# sdhB Succinate dehydrogenase iron-sulfur subunit in Pseudomonas putida

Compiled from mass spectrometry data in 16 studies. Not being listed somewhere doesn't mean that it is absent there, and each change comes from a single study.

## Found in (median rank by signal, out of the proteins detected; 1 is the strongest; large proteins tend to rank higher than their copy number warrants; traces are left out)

  cultured cells | no. 130 of 2000 (15 studies, middle half 70 to 180)

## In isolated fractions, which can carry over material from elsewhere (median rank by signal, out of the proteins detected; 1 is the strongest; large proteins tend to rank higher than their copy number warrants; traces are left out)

  cultured cells, membranes | no. 340 of 2400 (1 study)

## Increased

  L-malate added to D-alanine vs D-alanine alone [engineered Pseudomonas putida KT2440 strain grown in M9 minimal medium]: 1.8x (n=3)
  glucose with acetate vs glucose alone [Pseudomonas putida KT2440 wild-type strain cultures]: 1.6x (n=3)
  evolved strain LSM1 vs parental strain JE3692, both in high sugar mixture medium [cells of engineered Pseudomonas putida KT2440 strains]: 1.8x (n=4)
  high sugar mixture vs glucose minimal medium, evolved strain LSM1 [cells of engineered Pseudomonas putida KT2440 strains]: 1.5x (n=4)
  1 g/L isoprenol vs glucose [Pseudomonas putida KT2440 wild-type cells carrying plasmid pTE518]: 1.7x (n=2)
  2 g/L isoprenol vs glucose [Pseudomonas putida KT2440 wild-type cells carrying plasmid pTE518]: 1.8x (n=2)
  acetate vs glucose as sole carbon source [rhamnolipid-producing Pseudomonas putida JAG1 (KT2440 derivative) cells grown in M9 mineral medium]: 2.1x (n=5)

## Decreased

  CRISPRi PP_0368+PP_0751+PP_0812 vs control strain [Pseudomonas putida KT2440 CRISPRi strains engineered for isoprenol production]: 1.6x (n=3)
  CRISPRi PP_0368+PP_0751+PP_0813 vs control strain [Pseudomonas putida KT2440 CRISPRi strains engineered for isoprenol production]: 1.5x (n=3)
  CRISPRi PP_0368+PP_0812+PP_0814 vs control strain [Pseudomonas putida KT2440 CRISPRi strains engineered for isoprenol production]: 1.8x (n=3)
  CRISPRi PP_0751+PP_0814+PP_4189 vs control strain [Pseudomonas putida KT2440 CRISPRi strains engineered for isoprenol production]: 1.6x (n=3); this study has 4 more such comparisons